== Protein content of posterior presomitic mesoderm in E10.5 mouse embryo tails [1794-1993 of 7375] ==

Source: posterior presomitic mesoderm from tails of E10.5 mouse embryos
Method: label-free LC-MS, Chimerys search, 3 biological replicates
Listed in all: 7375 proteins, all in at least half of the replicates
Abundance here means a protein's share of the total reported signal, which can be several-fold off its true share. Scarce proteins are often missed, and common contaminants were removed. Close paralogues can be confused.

{"gene": "Csrp1", "accession": "Q4FJX4", "name": "Csrp1 protein", "share (ppm)": 62, "found_in": "3/3"}
{"gene": "Tango2", "accession": "P54797", "name": "Transport and Golgi organization 2 homolog", "share (ppm)": 62, "found_in": "3/3"}
{"gene": "Clasp2", "accession": "Q08EB6", "name": "CLIP associating protein 2", "share (ppm)": 62, "found_in": "3/3"}
{"gene": "Krt7", "accession": "Q9DCV7", "name": "Keratin, type II cytoskeletal 7", "share (ppm)": 62, "found_in": "3/3"}
{"gene": "Anapc7", "accession": "Q9WVM3", "name": "Anaphase-promoting complex subunit 7", "share (ppm)": 62, "found_in": "3/3"}
{"gene": "Nae1", "accession": "Q3UK27", "name": "NEDD8-activating enzyme E1 regulatory subunit", "share (ppm)": 62, "found_in": "3/3"}
{"gene": "Psme4", "accession": "Q5SSW2", "name": "Proteasome activator complex subunit 4", "share (ppm)": 62, "found_in": "3/3"}
{"gene": "Csnk1a1", "accession": "E9PWB2", "name": "Casein kinase I isoform alpha", "share (ppm)": 62, "found_in": "3/3"}
{"gene": "Q9D937", "accession": "Q9D937", "name": "Uncharacterized protein C11orf98 homolog", "share (ppm)": 62, "found_in": "3/3"}
{"gene": "Gbf1", "accession": "Q6DFZ1", "name": "Golgi-specific brefeldin A-resistance guanine nucleotide exchange factor 1", "share (ppm)": 62, "found_in": "3/3"}
{"gene": "Aarsd1", "accession": "Q3THG9", "name": "Alanyl-tRNA editing protein Aarsd1", "share (ppm)": 62, "found_in": "3/3"}
{"gene": "Map2k6", "accession": "P70236", "name": "Dual specificity mitogen-activated protein kinase kinase 6", "share (ppm)": 62, "found_in": "3/3"}
{"gene": "Selenoh", "accession": "Q3UQA7", "name": "Selenoprotein H", "share (ppm)": 62, "found_in": "3/3"}
{"gene": "fau", "accession": "Q91V99", "name": "40S ribosomal protein S30", "share (ppm)": 61, "found_in": "3/3"}
{"gene": "Paf1", "accession": "Q8K2T8", "name": "RNA polymerase II-associated factor 1 homolog", "share (ppm)": 61, "found_in": "3/3"}
{"gene": "Gtf2b", "accession": "Q3ULN2", "name": "General transcription factor IIB", "share (ppm)": 61, "found_in": "3/3"}
{"gene": "S100a6", "accession": "P14069", "name": "Protein S100-A6", "share (ppm)": 61, "found_in": "3/3"}
{"gene": "Cyrib", "accession": "Q921M7", "name": "CYFIP-related Rac1 interactor B", "share (ppm)": 61, "found_in": "3/3"}
{"gene": "Prdx3", "accession": "P20108", "name": "Thioredoxin-dependent peroxide reductase, mitochondrial", "share (ppm)": 61, "found_in": "3/3"}
{"gene": "Naa35", "accession": "Q6PHQ8", "name": "N-alpha-acetyltransferase 35, NatC auxiliary subunit", "share (ppm)": 61, "found_in": "3/3"}
{"gene": "Ndufa9", "accession": "Q9DC69", "name": "NADH dehydrogenase [ubiquinone] 1 alpha subcomplex subunit 9, mitochondrial", "share (ppm)": 61, "found_in": "3/3"}
{"gene": "Chek1", "accession": "O35280", "name": "Serine/threonine-protein kinase Chk1", "share (ppm)": 61, "found_in": "3/3"}
{"gene": "Uqcrq", "accession": "Q9CQ69", "name": "Cytochrome b-c1 complex subunit 8", "share (ppm)": 61, "found_in": "3/3"}
{"gene": "Ephb2", "accession": "P54763", "name": "Ephrin type-B receptor 2", "share (ppm)": 61, "found_in": "3/3"}
{"gene": "Utp15", "accession": "Q8C7V3", "name": "U3 small nucleolar RNA-associated protein 15 homolog", "share (ppm)": 61, "found_in": "3/3"}
{"gene": "Mbd3", "accession": "Q9Z2D8", "name": "Methyl-CpG-binding domain protein 3", "share (ppm)": 61, "found_in": "3/3"}
{"gene": "Scrib", "accession": "Q80U72", "name": "Protein scribble homolog", "share (ppm)": 61, "found_in": "3/3"}
{"gene": "Gtf2e2", "accession": "Q9D902", "name": "General transcription factor IIE subunit 2", "share (ppm)": 61, "found_in": "3/3"}
{"gene": "Trmt2a", "accession": "E9PUQ7", "name": "tRNA (uracil-5-)-methyltransferase homolog A", "share (ppm)": 61, "found_in": "3/3"}
{"gene": "Akt1", "accession": "P31750", "name": "RAC-alpha serine/threonine-protein kinase", "share (ppm)": 60, "found_in": "3/3"}
{"gene": "Ilkap", "accession": "Q8R0F6", "name": "Integrin-linked kinase-associated serine/threonine phosphatase 2C", "share (ppm)": 60, "found_in": "3/3"}
{"gene": "Ubl5", "accession": "Q9EPV8", "name": "Ubiquitin-like protein 5", "share (ppm)": 60, "found_in": "3/3"}
{"gene": "Wdr75", "accession": "Q3U821", "name": "WD repeat-containing protein 75", "share (ppm)": 60, "found_in": "3/3"}
{"gene": "Fabp7", "accession": "P51880", "name": "Fatty acid-binding protein, brain", "share (ppm)": 60, "found_in": "3/3"}
{"gene": "Cpt2", "accession": "P52825", "name": "Carnitine O-palmitoyltransferase 2, mitochondrial", "share (ppm)": 60, "found_in": "3/3"}
{"gene": "Rbp1", "accession": "Q58EU7", "name": "Putative uncharacterized protein", "share (ppm)": 60, "found_in": "3/3"}
{"gene": "Psmd9", "accession": "Q9CR00", "name": "26S proteasome non-ATPase regulatory subunit 9", "share (ppm)": 60, "found_in": "3/3"}
{"gene": "Stt3b", "accession": "A0A0R4J0D3", "name": "Dolichyl-diphosphooligosaccharide--protein glycosyltransferase subunit STT3B", "share (ppm)": 60, "found_in": "3/3"}
{"gene": "Apoa4", "accession": "P06728", "name": "Apolipoprotein A-IV", "share (ppm)": 60, "found_in": "3/3"}
{"gene": "Ndufa4", "accession": "Q62425", "name": "Cytochrome c oxidase subunit NDUFA4", "share (ppm)": 60, "found_in": "3/3"}
{"gene": "Knop1", "accession": "H7BX94", "name": "Lysine-rich nucleolar protein 1", "share (ppm)": 60, "found_in": "3/3"}
{"gene": "Gcat", "accession": "O88986", "name": "2-amino-3-ketobutyrate coenzyme A ligase, mitochondrial", "share (ppm)": 60, "found_in": "3/3"}
{"gene": "Emc8", "accession": "O70378", "name": "ER membrane protein complex subunit 8", "share (ppm)": 59, "found_in": "3/3"}
{"gene": "Dnmbp", "accession": "A0A0R4J055", "name": "Dynamin-binding protein", "share (ppm)": 59, "found_in": "3/3"}
{"gene": "Bub1b", "accession": "Q9Z1S0", "name": "Mitotic checkpoint serine/threonine-protein kinase BUB1 beta", "share (ppm)": 59, "found_in": "3/3"}
{"gene": "Ap1m1", "accession": "P35585", "name": "AP-1 complex subunit mu-1", "share (ppm)": 59, "found_in": "3/3"}
{"gene": "Txndc9", "accession": "Q9CQ79", "name": "Thioredoxin domain-containing protein 9", "share (ppm)": 59, "found_in": "3/3"}
{"gene": "Mtr", "accession": "A6H5Y3", "name": "Methionine synthase", "share (ppm)": 59, "found_in": "3/3"}
{"gene": "Exosc6", "accession": "Q8BTW3", "name": "Exosome complex component MTR3", "share (ppm)": 59, "found_in": "3/3"}
{"gene": "Ndufa13", "accession": "Q9ERS2", "name": "NADH dehydrogenase [ubiquinone] 1 alpha subcomplex subunit 13", "share (ppm)": 59, "found_in": "3/3"}
{"gene": "Wnk1", "accession": "P83741", "name": "Serine/threonine-protein kinase WNK1", "share (ppm)": 59, "found_in": "3/3"}
{"gene": "Sec13", "accession": "Q9D1M0", "name": "Protein SEC13 homolog", "share (ppm)": 59, "found_in": "3/3"}
{"gene": "Lsm6", "accession": "Q542U7", "name": "LSM6 homolog, U6 small nuclear RNA associated (S. cerevisiae)", "share (ppm)": 59, "found_in": "3/3"}
{"gene": "Ythdf2", "accession": "Q91YT7", "name": "YTH domain-containing family protein 2", "share (ppm)": 59, "found_in": "3/3"}
{"gene": "Vps26b", "accession": "Q8C0E2", "name": "Vacuolar protein sorting-associated protein 26B", "share (ppm)": 59, "found_in": "3/3"}
{"gene": "Pgm2", "accession": "Q7TSV4", "name": "Phosphopentomutase", "share (ppm)": 59, "found_in": "3/3"}
{"gene": "Rheb", "accession": "Q921J2", "name": "GTP-binding protein Rheb", "share (ppm)": 59, "found_in": "3/3"}
{"gene": "Ctsb", "accession": "P10605", "name": "Cathepsin B", "share (ppm)": 59, "found_in": "3/3"}
{"gene": "Eif2b5", "accession": "Q8CHW4", "name": "Translation initiation factor eIF2B subunit epsilon", "share (ppm)": 59, "found_in": "3/3"}
{"gene": "Tiprl", "accession": "Q8BH58", "name": "TIP41-like protein", "share (ppm)": 59, "found_in": "3/3"}
{"gene": "Timm13", "accession": "P62075", "name": "Mitochondrial import inner membrane translocase subunit Tim13", "share (ppm)": 59, "found_in": "3/3"}
{"gene": "Tf", "accession": "Q921I1", "name": "Serotransferrin", "share (ppm)": 59, "found_in": "3/3"}
{"gene": "Ythdf1", "accession": "A2AWN8", "name": "YTH domain family 1, isoform CRA_a", "share (ppm)": 59, "found_in": "3/3"}
{"gene": "IntS13", "accession": "Q8QZV7", "name": "Integrator complex subunit 13", "share (ppm)": 59, "found_in": "3/3"}
{"gene": "Crebbp", "accession": "F8VPR5", "name": "CREB-binding protein", "share (ppm)": 59, "found_in": "3/3"}
{"gene": "Atp1b3", "accession": "P97370", "name": "Sodium/potassium-transporting ATPase subunit beta-3", "share (ppm)": 59, "found_in": "3/3"}
{"gene": "Bcl2l13", "accession": "P59017", "name": "Bcl-2-like protein 13", "share (ppm)": 59, "found_in": "3/3"}
{"gene": "Tubgcp2", "accession": "Q3UIT6", "name": "Gamma-tubulin complex component", "share (ppm)": 59, "found_in": "3/3"}
{"gene": "Map7d1", "accession": "A2AJI0", "name": "MAP7 domain-containing protein 1", "share (ppm)": 59, "found_in": "3/3"}
{"gene": "Acy1", "accession": "A0A0R4J050", "name": "Aminoacylase-1", "share (ppm)": 59, "found_in": "3/3"}
{"gene": "Scfd1", "accession": "Q8BRF7", "name": "Sec1 family domain-containing protein 1", "share (ppm)": 58, "found_in": "3/3"}
{"gene": "Frem2", "accession": "Q1XGY5", "name": "Fras1 related extracellular matrix protein 2", "share (ppm)": 58, "found_in": "3/3"}
{"gene": "Ddx56", "accession": "Q5SVX3", "name": "DEAD (Asp-Glu-Ala-Asp) box polypeptide 56", "share (ppm)": 58, "found_in": "3/3"}
{"gene": "Hk1", "accession": "P17710", "name": "Hexokinase-1", "share (ppm)": 58, "found_in": "3/3"}
{"gene": "Klhl9", "accession": "Q6ZPT1", "name": "Kelch-like protein 9", "share (ppm)": 58, "found_in": "3/3"}
{"gene": "Dcaf13", "accession": "Q6PAC3", "name": "DDB1- and CUL4-associated factor 13", "share (ppm)": 58, "found_in": "3/3"}
{"gene": "Gtf3c5", "accession": "Q8R2T8", "name": "General transcription factor 3C polypeptide 5", "share (ppm)": 58, "found_in": "3/3"}
{"gene": "Grwd1", "accession": "Q810D6", "name": "Glutamate-rich WD repeat-containing protein 1", "share (ppm)": 58, "found_in": "3/3"}
{"gene": "Gng12", "accession": "A0A0N4SW28", "name": "Guanine nucleotide-binding protein subunit gamma", "share (ppm)": 58, "found_in": "3/3"}
{"gene": "Bola2", "accession": "Q8BGS2", "name": "BolA-like protein 2", "share (ppm)": 58, "found_in": "3/3"}
{"gene": "Lig3", "accession": "K4DI59", "name": "DNA ligase", "share (ppm)": 58, "found_in": "3/3"}
{"gene": "Ampd2", "accession": "Q9DBT5", "name": "AMP deaminase 2", "share (ppm)": 58, "found_in": "3/3"}
{"gene": "Ttr", "accession": "P07309", "name": "Transthyretin", "share (ppm)": 58, "found_in": "3/3"}
{"gene": "Nup88", "accession": "Q8CEC0", "name": "Nuclear pore complex protein Nup88", "share (ppm)": 58, "found_in": "3/3"}
{"gene": "Zw10", "accession": "O54692", "name": "Centromere/kinetochore protein zw10 homolog", "share (ppm)": 58, "found_in": "3/3"}
{"gene": "Rtca", "accession": "A0A1S6GWI5", "name": "Uncharacterized protein", "share (ppm)": 58, "found_in": "3/3"}
{"gene": "Vrk1", "accession": "Q80X41", "name": "Serine/threonine-protein kinase VRK1", "share (ppm)": 58, "found_in": "3/3"}
{"gene": "Apool", "accession": "Q78IK4", "name": "MICOS complex subunit Mic27", "share (ppm)": 58, "found_in": "3/3"}
{"gene": "Pdlim4", "accession": "P70271", "name": "PDZ and LIM domain protein 4", "share (ppm)": 58, "found_in": "3/3"}
{"gene": "Cmpk1", "accession": "Q9DBP5", "name": "UMP-CMP kinase", "share (ppm)": 58, "found_in": "3/3"}
{"gene": "Sephs1", "accession": "Q8BH69", "name": "Selenide, water dikinase 1", "share (ppm)": 58, "found_in": "3/3"}
{"gene": "Cebpz", "accession": "A0A0R4J046", "name": "CCAAT/enhancer-binding protein zeta", "share (ppm)": 58, "found_in": "3/3"}
{"gene": "Gpx4", "accession": "F7A8H6", "name": "Glutathione peroxidase", "share (ppm)": 58, "found_in": "3/3"}
{"gene": "Mms19", "accession": "Q9D071", "name": "MMS19 nucleotide excision repair protein homolog", "share (ppm)": 58, "found_in": "3/3"}
{"gene": "Smc5", "accession": "Q8CG46", "name": "Structural maintenance of chromosomes protein 5", "share (ppm)": 58, "found_in": "3/3"}
{"gene": "Dnajc10", "accession": "Q9DC23", "name": "DnaJ homolog subfamily C member 10", "share (ppm)": 58, "found_in": "3/3"}
{"gene": "Flii", "accession": "Q9JJ28", "name": "Protein flightless-1 homolog", "share (ppm)": 58, "found_in": "3/3"}
{"gene": "Gpd2", "accession": "Q64521", "name": "Glycerol-3-phosphate dehydrogenase, mitochondrial", "share (ppm)": 58, "found_in": "3/3"}
{"gene": "Pcca", "accession": "Q3UGC8", "name": "Propionyl-Coenzyme A carboxylase, alpha polypeptide, isoform CRA_b", "share (ppm)": 58, "found_in": "3/3"}
{"gene": "Zwint", "accession": "Q9CQU5", "name": "Outer kinetochore KNL1 complex subunit ZWINT", "share (ppm)": 57, "found_in": "3/3"}
{"gene": "Kifc1", "accession": "Q9QWT9", "name": "Kinesin-like protein KIFC1", "share (ppm)": 57, "found_in": "3/3"}
{"gene": "Gtf3c3", "accession": "Q3TMP1", "name": "General transcription factor IIIC, polypeptide 3", "share (ppm)": 57, "found_in": "3/3"}
{"gene": "Rpf2", "accession": "Q9JJ80", "name": "Ribosome production factor 2 homolog", "share (ppm)": 57, "found_in": "3/3"}
{"gene": "Zbed5", "accession": "B2RPU8", "name": "SCAN domain containing 3", "share (ppm)": 57, "found_in": "3/3"}
{"gene": "Dync1li2", "accession": "Q6PDL0", "name": "Cytoplasmic dynein 1 light intermediate chain 2", "share (ppm)": 57, "found_in": "3/3"}
{"gene": "Ogdhl", "accession": "B2RXT3", "name": "Ogdhl protein", "share (ppm)": 57, "found_in": "3/3"}
{"gene": "Bin1", "accession": "O08539", "name": "Myc box-dependent-interacting protein 1", "share (ppm)": 57, "found_in": "3/3"}
{"gene": "Atp5mf", "accession": "P56135", "name": "ATP synthase F(0) complex subunit f, mitochondrial", "share (ppm)": 57, "found_in": "3/3"}
{"gene": "Topbp1", "accession": "Q6ZQF0", "name": "DNA topoisomerase 2-binding protein 1", "share (ppm)": 57, "found_in": "3/3"}
{"gene": "Limd2", "accession": "Q8BGB5", "name": "LIM domain-containing protein 2", "share (ppm)": 57, "found_in": "3/3"}
{"gene": "Dnajb11", "accession": "Q99KV1", "name": "DnaJ homolog subfamily B member 11", "share (ppm)": 57, "found_in": "3/3"}
{"gene": "Dnph1", "accession": "Q80VJ3", "name": "5-hydroxymethyl-dUMP N-hydrolase", "share (ppm)": 57, "found_in": "3/3"}
{"gene": "Ptpn2", "accession": "Q06180", "name": "Tyrosine-protein phosphatase non-receptor type 2", "share (ppm)": 57, "found_in": "3/3"}
{"gene": "Zc3h14", "accession": "Q8BJ05", "name": "Zinc finger CCCH domain-containing protein 14", "share (ppm)": 57, "found_in": "3/3"}
{"gene": "Dhrs4", "accession": "Q99LB2", "name": "Dehydrogenase/reductase SDR family member 4", "share (ppm)": 57, "found_in": "3/3"}
{"gene": "Nop53", "accession": "Q8BK35", "name": "Ribosome biogenesis protein NOP53", "share (ppm)": 57, "found_in": "3/3"}
{"gene": "Blvrb", "accession": "Q3U6G1", "name": "Biliverdin reductase B (Flavin reductase (NADPH))", "share (ppm)": 57, "found_in": "3/3"}
{"gene": "Lztfl1", "accession": "Q9JHQ5", "name": "Leucine zipper transcription factor-like protein 1", "share (ppm)": 57, "found_in": "3/3"}
{"gene": "Fbxw8", "accession": "Q8BIA4", "name": "F-box/WD repeat-containing protein 8", "share (ppm)": 57, "found_in": "3/3"}
{"gene": "Fbn2", "accession": "Q61555", "name": "Fibrillin-2", "share (ppm)": 57, "found_in": "3/3"}
{"gene": "Srpra", "accession": "Q9DBG7", "name": "Signal recognition particle receptor subunit alpha", "share (ppm)": 57, "found_in": "3/3"}
{"gene": "Prim2", "accession": "P33610", "name": "DNA primase large subunit", "share (ppm)": 57, "found_in": "3/3"}
{"gene": "Psmg2", "accession": "Q9EST4", "name": "Proteasome assembly chaperone 2", "share (ppm)": 57, "found_in": "3/3"}
{"gene": "Ptbp3", "accession": "G3UXA6", "name": "Polypyrimidine tract-binding protein 3", "share (ppm)": 57, "found_in": "3/3"}
{"gene": "Stag1", "accession": "Q9D3E6", "name": "Cohesin subunit SA-1", "share (ppm)": 57, "found_in": "3/3"}
{"gene": "Polr2c", "accession": "P97760", "name": "DNA-directed RNA polymerase II subunit RPB3", "share (ppm)": 56, "found_in": "3/3"}
{"gene": "Git1", "accession": "Q5F258", "name": "ARF GTPase-activating protein GIT1", "share (ppm)": 56, "found_in": "3/3"}
{"gene": "Vamp3", "accession": "P63024", "name": "Vesicle-associated membrane protein 3", "share (ppm)": 56, "found_in": "3/3"}
{"gene": "Man2a1", "accession": "P27046", "name": "Alpha-mannosidase 2", "share (ppm)": 56, "found_in": "3/3"}
{"gene": "Acbd3", "accession": "A0A0R4J079", "name": "Acyl-Coenzyme A binding domain containing 3, isoform CRA_b", "share (ppm)": 56, "found_in": "3/3"}
{"gene": "Pfdn6", "accession": "Q03958", "name": "Prefoldin subunit 6", "share (ppm)": 56, "found_in": "3/3"}
{"gene": "Pgp", "accession": "Q8CHP8", "name": "Glycerol-3-phosphate phosphatase", "share (ppm)": 56, "found_in": "3/3"}
{"gene": "Nub1", "accession": "A0A0G2JGQ4", "name": "NEDD8 ultimate buster 1", "share (ppm)": 56, "found_in": "3/3"}
{"gene": "Phpt1", "accession": "Q9DAK9", "name": "14 kDa phosphohistidine phosphatase", "share (ppm)": 56, "found_in": "3/3"}
{"gene": "Lsm2", "accession": "Q3U9X2", "name": "LSM2 homolog, U6 small nuclear RNA associated (S. cerevisiae), isoform CRA_b", "share (ppm)": 56, "found_in": "3/3"}
{"gene": "Ccnb1", "accession": "Q3TFV6", "name": "Putative uncharacterized protein", "share (ppm)": 56, "found_in": "3/3"}
{"gene": "Lef1", "accession": "Q3TYB0", "name": "Lymphoid enhancer binding factor 1, isoform CRA_a", "share (ppm)": 56, "found_in": "3/3"}
{"gene": "Scaf8", "accession": "Q6DID3", "name": "SR-related and CTD-associated factor 8", "share (ppm)": 56, "found_in": "3/3"}
{"gene": "Hpf1", "accession": "Q8CFE2", "name": "Histone PARylation factor 1", "share (ppm)": 56, "found_in": "3/3"}
{"gene": "Slc4a1", "accession": "Q3TAJ4", "name": "Anion exchange protein", "share (ppm)": 56, "found_in": "3/3"}
{"gene": "Aldoart2", "accession": "A6ZI47", "name": "Fructose-bisphosphate aldolase", "share (ppm)": 56, "found_in": "3/3"}
{"gene": "Ints4", "accession": "Q8CIM8", "name": "Integrator complex subunit 4", "share (ppm)": 56, "found_in": "3/3"}
{"gene": "Sirt1", "accession": "Q53Z05", "name": "Sir2alpha", "share (ppm)": 56, "found_in": "3/3"}
{"gene": "Cttnbp2nl", "accession": "Q99LJ0", "name": "CTTNBP2 N-terminal-like protein", "share (ppm)": 55, "found_in": "3/3"}
{"gene": "Zbtb11", "accession": "G5E8B9", "name": "Zinc finger and BTB domain-containing protein 11", "share (ppm)": 55, "found_in": "3/3"}
{"gene": "Surf6", "accession": "Q3V1X4", "name": "Putative uncharacterized protein", "share (ppm)": 55, "found_in": "3/3"}
{"gene": "Efl1", "accession": "Q8C0D5", "name": "Elongation factor-like GTPase 1", "share (ppm)": 55, "found_in": "3/3"}
{"gene": "Eed", "accession": "Q921E6", "name": "Polycomb protein EED", "share (ppm)": 55, "found_in": "3/3"}
{"gene": "Gstm1", "accession": "P10649", "name": "Glutathione S-transferase Mu 1", "share (ppm)": 55, "found_in": "3/3"}
{"gene": "Slc25a1", "accession": "Q8JZU2", "name": "Tricarboxylate transport protein, mitochondrial", "share (ppm)": 55, "found_in": "3/3"}
{"gene": "Eif2b4", "accession": "D3Z780", "name": "Translation initiation factor eIF-2B subunit delta", "share (ppm)": 55, "found_in": "3/3"}
{"gene": "Cstf2", "accession": "Q8BIQ5", "name": "Cleavage stimulation factor subunit 2", "share (ppm)": 55, "found_in": "3/3"}
{"gene": "Cxadr", "accession": "P97792", "name": "Coxsackievirus and adenovirus receptor homolog", "share (ppm)": 55, "found_in": "3/3"}
{"gene": "Klhdc4", "accession": "G3X961", "name": "Kelch domain containing 4, isoform CRA_a", "share (ppm)": 55, "found_in": "3/3"}
{"gene": "Ets2", "accession": "Q3UAL8", "name": "Putative uncharacterized protein", "share (ppm)": 55, "found_in": "3/3"}
{"gene": "Ppm1b", "accession": "Q99NF7", "name": "Ppm1b protein", "share (ppm)": 55, "found_in": "3/3"}
{"gene": "Zpr1", "accession": "Q62384", "name": "Zinc finger protein ZPR1", "share (ppm)": 55, "found_in": "3/3"}
{"gene": "Mrpl39", "accession": "Q9JKF7", "name": "Large ribosomal subunit protein mL39", "share (ppm)": 55, "found_in": "3/3"}
{"gene": "Strn", "accession": "O55106", "name": "Striatin", "share (ppm)": 54, "found_in": "3/3"}
{"gene": "Prmt3", "accession": "Q922H1", "name": "Protein arginine N-methyltransferase 3", "share (ppm)": 54, "found_in": "3/3"}
{"gene": "Prl8a2", "accession": "O54832", "name": "Decidual PRL-related protein", "share (ppm)": 54, "found_in": "2/3"}
{"gene": "Gpc4", "accession": "P51655", "name": "Glypican-4", "share (ppm)": 54, "found_in": "3/3"}
{"gene": "Pdxdc1", "accession": "A0A0R4J034", "name": "MCG129810, isoform CRA_c", "share (ppm)": 54, "found_in": "3/3"}
{"gene": "Vta1", "accession": "Q9CR26", "name": "Vacuolar protein sorting-associated protein VTA1 homolog", "share (ppm)": 54, "found_in": "3/3"}
{"gene": "Add3", "accession": "Q9QYB5", "name": "Gamma-adducin", "share (ppm)": 54, "found_in": "3/3"}
{"gene": "Rsu1", "accession": "Q01730", "name": "Ras suppressor protein 1", "share (ppm)": 54, "found_in": "3/3"}
{"gene": "Snx27", "accession": "Q3UHD6", "name": "Sorting nexin-27", "share (ppm)": 54, "found_in": "3/3"}
{"gene": "Klc4", "accession": "Q9DBS5", "name": "Kinesin light chain 4", "share (ppm)": 54, "found_in": "3/3"}
{"gene": "Bpnt1", "accession": "A0A1B0GRV0", "name": "3'(2'),5'-bisphosphate nucleotidase 1", "share (ppm)": 54, "found_in": "3/3"}
{"gene": "Pfdn1", "accession": "Q9CQF7", "name": "Prefoldin 1", "share (ppm)": 54, "found_in": "3/3"}
{"gene": "Dvl2", "accession": "Q60838", "name": "Segment polarity protein dishevelled homolog DVL-2", "share (ppm)": 54, "found_in": "3/3"}
{"gene": "Wdr33", "accession": "Q8K4P0", "name": "pre-mRNA 3' end processing protein WDR33", "share (ppm)": 54, "found_in": "3/3"}
{"gene": "Rnf213", "accession": "E9Q555", "name": "E3 ubiquitin-protein ligase RNF213", "share (ppm)": 54, "found_in": "3/3"}
{"gene": "Ssr1", "accession": "Q3TV94", "name": "Putative uncharacterized protein", "share (ppm)": 54, "found_in": "3/3"}
{"gene": "Eogt", "accession": "Q8BYW9", "name": "EGF domain-specific O-linked N-acetylglucosamine transferase", "share (ppm)": 54, "found_in": "3/3"}
{"gene": "Purb", "accession": "O35295", "name": "Transcriptional regulator protein Pur-beta", "share (ppm)": 54, "found_in": "3/3"}
{"gene": "Usp24", "accession": "E9PV45", "name": "Ubiquitin carboxyl-terminal hydrolase 24", "share (ppm)": 54, "found_in": "3/3"}
{"gene": "Rhog", "accession": "Q3UDZ1", "name": "Putative uncharacterized protein", "share (ppm)": 54, "found_in": "3/3"}
{"gene": "Ctsd", "accession": "Q8C243", "name": "Putative uncharacterized protein", "share (ppm)": 54, "found_in": "3/3"}
{"gene": "Thada", "accession": "A8C756", "name": "tRNA (32-2'-O)-methyltransferase regulator THADA", "share (ppm)": 54, "found_in": "3/3"}
{"gene": "Morf4l1", "accession": "Q569V4", "name": "Mortality factor 4-like protein 1", "share (ppm)": 53, "found_in": "3/3"}
{"gene": "Nol9", "accession": "Q3TZX8", "name": "Polynucleotide 5'-hydroxyl-kinase NOL9", "share (ppm)": 53, "found_in": "3/3"}
{"gene": "Ppfia1", "accession": "B8QI33", "name": "Liprin-alpha 1", "share (ppm)": 53, "found_in": "3/3"}
{"gene": "Fkbp8", "accession": "O35465", "name": "Peptidyl-prolyl cis-trans isomerase FKBP8", "share (ppm)": 53, "found_in": "3/3"}
{"gene": "Yars2", "accession": "Q8BYL4", "name": "Tyrosine--tRNA ligase, mitochondrial", "share (ppm)": 53, "found_in": "3/3"}
{"gene": "Xrcc6", "accession": "A0A0R4J187", "name": "X-ray repair cross-complementing protein 6", "share (ppm)": 53, "found_in": "3/3"}
{"gene": "Vapb", "accession": "Q8BH80", "name": "Putative uncharacterized protein", "share (ppm)": 53, "found_in": "3/3"}
{"gene": "Cgnl1", "accession": "B2RY19", "name": "Cgnl1 protein", "share (ppm)": 53, "found_in": "3/3"}
{"gene": "Gtf3c2", "accession": "D3Z7I0", "name": "General transcription factor 3C polypeptide 2", "share (ppm)": 53, "found_in": "3/3"}
{"gene": "Cops7a", "accession": "Q9CZ04", "name": "COP9 signalosome complex subunit 7a", "share (ppm)": 53, "found_in": "3/3"}
{"gene": "Tlk2", "accession": "O55047", "name": "Serine/threonine-protein kinase tousled-like 2", "share (ppm)": 53, "found_in": "3/3"}
{"gene": "Tmed2", "accession": "Q9R0Q3", "name": "Transmembrane emp24 domain-containing protein 2", "share (ppm)": 53, "found_in": "3/3"}
{"gene": "Colgalt1", "accession": "Q8K297", "name": "Procollagen galactosyltransferase 1", "share (ppm)": 53, "found_in": "3/3"}
{"gene": "Ncbp3", "accession": "Q8BZR9", "name": "Nuclear cap-binding protein subunit 3", "share (ppm)": 53, "found_in": "3/3"}
{"gene": "Utp18", "accession": "Q3U3Q3", "name": "Putative uncharacterized protein", "share (ppm)": 53, "found_in": "3/3"}
{"gene": "H1f3", "accession": "Q3U292", "name": "H15 domain-containing protein", "share (ppm)": 53, "found_in": "3/3"}
{"gene": "Mdc1", "accession": "E9QK89", "name": "Mediator of DNA damage checkpoint protein 1", "share (ppm)": 53, "found_in": "3/3"}
{"gene": "Ptk2", "accession": "P34152", "name": "Focal adhesion kinase 1", "share (ppm)": 52, "found_in": "3/3"}
{"gene": "Utp6", "accession": "Q8VCY6", "name": "U3 small nucleolar RNA-associated protein 6 homolog", "share (ppm)": 52, "found_in": "3/3"}
{"gene": "Arfgap3", "accession": "A0A0R4J0T8", "name": "ADP-ribosylation factor GTPase-activating protein 3", "share (ppm)": 52, "found_in": "3/3"}